# Inositol 1,4,5-trisphosphate receptor-interacting protein-like 2 (ITPRIPL2) in Homo sapiens

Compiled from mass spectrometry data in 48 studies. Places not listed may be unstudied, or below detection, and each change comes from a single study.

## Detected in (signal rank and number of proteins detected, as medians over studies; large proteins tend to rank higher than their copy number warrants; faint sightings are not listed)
* ovarian tumor — no. 2600 of 8900 (1 study)
* PANC-1 cells — no. 3100 of 7800 (3 studies, 2200 to 5400)
* synovial fibroblasts — no. 2800 of 6000 (1 study)
* bone marrow mesenchymal stromal cells — no. 2900 of 5800 (1 study)
* SU.86.86 cells — no. 3600 of 7900 (1 study)
* OE33 cells — no. 3600 of 5500 (1 study)
* Hs 578T cells — no. 3700 of 5800 (1 study)
* NCI-H1568 cells — no. 4200 of 7200 (1 study)
* NCI-H929 cells — no. 4600 of 8500 (1 study)
* MCF7 cells — no. 4800 of 8900 (1 study)
* fibroblasts — no. 4400 of 6800 (1 study)
* HEK293T cells — no. 4300 of 6300 (1 study)
* articular chondrocytes — no. 4600 of 7200 (1 study)
* kidney tubular epithelial cells — no. 5500 of 9200 (1 study)
* valve interstitial cells — no. 5100 of 7600 (1 study)
* 1321N1 cells — no. 6100 of 11000 (1 study)
* HEK293 cells — no. 5500 of 8700 (1 study)
* PSN1 cells — no. 5700 of 8900 (1 study)
* MDA-MB-231 cells — no. 6200 of 9400 (1 study)

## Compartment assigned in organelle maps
* cytosol (UniProt gives membrane) — SGBS adipocytes, SGBS preadipocytes
* mitochondrion (UniProt gives membrane) — NCI-H1568 cells

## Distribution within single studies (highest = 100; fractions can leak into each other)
* HCC70 cells 100, BT-549 cells 88, SK-BR-3 cells 81, LCC2 cells 69, down to MCF7 cells 57
* SU.86.86 cells 100, KYSE-270 cells 13
* CAL-33 cells 100, SK-N-AS cells 22, HEK293T cells 8

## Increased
* ITM2B knockdown vs control, in migrasomes purified from human 786-O renal carcinoma cells: 1.5-fold (n=3)
* riboflavin-deficient vs 1 µM riboflavin medium, 144 h, in human A375 melanoma cells: 2.2-fold (n=5)
* influenza A virus infection (18 h) vs mock, in human A549 cells: 2-fold (n=3)
* alpha variant SARS-CoV-2 (7 days) vs not infected, in human Calu-3 lung adenocarcinoma cells: 1.5-fold (n=3)
* Torin plus ATR inhibitor vs Torin alone, in cultured human cells (FamC set): 1.5-fold (n=4)
* Torin plus ATR inhibitor vs Torin alone, in cultured human cells (FamB set): 1.7-fold (n=4)
* hypoxia (1% O2, 1 week) vs normoxia (21% O2), in human HEK293 wild-type cells: 2.2-fold (n=3)
* PHD2 and GSTP1 double knockout vs control, in human HT29 colorectal cancer cells: 1.9-fold (n=3)
* 10 mM FAC vs untreated, in human Huh7 hepatoma cells: 2-fold (n=4)
* 1 mM FAC with copper vs untreated, in human Huh7 hepatoma cells: 1.5-fold (n=4)
* 10 mM FAC with copper vs untreated, in human Huh7 hepatoma cells: 2.1-fold (n=4)
* serum starvation (0.01% FBS, 1 day) vs complete medium, in proliferative early-passage human IMR90 lung fibroblasts: 2-fold (n=3)
* TGF-β1 (10 days) vs untreated, in human MCF10A cells: 1.3-fold (n=2)
* palbociclib (7 days) vs DMSO, in serum-containing medium, in human MDA-MB-231 breast cancer cells: 1.7-fold (n=2)
* wheldone (1 µM, 24 h) vs DMSO, in human OV231 ovarian cancer cells: 1.7-fold (n=3)
* heat-inactivated MVA (12 h) vs mock-infected (12 h), in PMA-differentiated human THP-1 macrophages: 1.5-fold (n=2)
* TBXT-inhibiting DARPin D4 vs control DARPin E3_5, both with non-targeting sgRNA, in human UM-Chor1 chordoma cells expressing Cas9: 1.7-fold (n=3)

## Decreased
* Torin vs DMSO, in cultured human cells (FamC set): 1.4-fold (n=4)
* gefitinib-resistant HCC827/GR vs parental HCC827, in human HCC827 lung adenocarcinoma cells: quantified only in HCC827 parental (n=3)
* DMAG-17 (3 days) vs untreated, in proliferative early-passage human IMR90 lung fibroblasts: 4.8-fold (n=3)
* day 17 of differentiation vs day 0 iPSCs, in human Ff-I01 iPSCs differentiated into hepatocyte-like cells in 2D culture: 2.7-fold (n=2)
* day 21 of differentiation vs day 0 iPSCs, in human Ff-I01 iPSCs differentiated into hepatocyte-like cells in 2D culture: 2.1-fold (n=3)
* chronic BRAF-inhibitor resistant vs parental, both DMSO-treated, in human K029A melanoma cells: 1.6-fold (n=3)
* cisplatin-resistant vs cisplatin-sensitive, in human MDA-MB-231 triple-negative breast cancer cells: 1.5-fold (n=3)
* compound T (48 h) vs DMSO, in human NCI-H660 cells: quantified only in H660 DMSO (n=3)
* RMC-7977 (168 h) vs DMSO, in human PANC-1 pancreatic cancer cells: 1.9-fold (n=3)
* 5 uM brequinar (24 h) vs DMSO, in human PaTu-8902 pancreatic cancer cells: 1.4-fold (n=3)
* 5 uM brequinar (7 days) vs DMSO, in human PaTu-8902 pancreatic cancer cells: 1.3-fold (n=3)
* diclofenac (6 h) vs untreated, in primary human hepatocytes in culture: quantified only in untreated (n=3)
* signet ring carcinoma cells vs non-cancerous epithelial cells, in laser-microdissected cells from formalin-fixed prostate tissue of a patient with signet ring cell carcinoma: 3.5-fold (n=3)
* MVA infection (12 h) vs mock-infected (12 h), in PMA-differentiated human THP-1 macrophages: 1.9-fold (n=2)
* MVA infection with cytosine arabinoside (12 h) vs mock-infected (12 h), in PMA-differentiated human THP-1 macrophages: 2.3-fold (n=2)

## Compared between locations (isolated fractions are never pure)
* nuclear vs cytoplasmic fraction, mock-infected, in Homo sapiens foreskin fibroblasts: 2.1-fold higher (n=3)
* MoVes vs small EVs, in extracellular vesicles from human MDA-MB-231 breast cancer cells: 2.1-fold lower (n=3)